# LOC100803464 LanC-like protein GCL2, Glycine max

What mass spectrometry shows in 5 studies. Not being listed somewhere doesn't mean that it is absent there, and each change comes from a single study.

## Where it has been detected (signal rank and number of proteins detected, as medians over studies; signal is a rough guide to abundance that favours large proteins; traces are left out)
* seed: #380 of 3500 (1 study)
* miso (microbial community with Glycine max): #260 of 1200 (1 study)
* alternative protein food: #700 of 4300 (1 study)
* tofu: #510 of 1300 (1 study)
* tempeh (microbial community with Glycine max): #480 of 1100 (1 study)
* root: #2200 of 5500 (1 study)
* radicle: #2100 of 3100 (1 study)

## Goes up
* flooding (2 days) vs non-flooded, in wild type — roots including hypocotyl of 4-day-old soybean seedlings, cultivar Enrei — 2× (n=3)
* flooding (2 days) vs non-flooded, in mutant line — roots including hypocotyl of 4-day-old soybean seedlings, flooding-tolerant mutant line — 1.5× (n=3)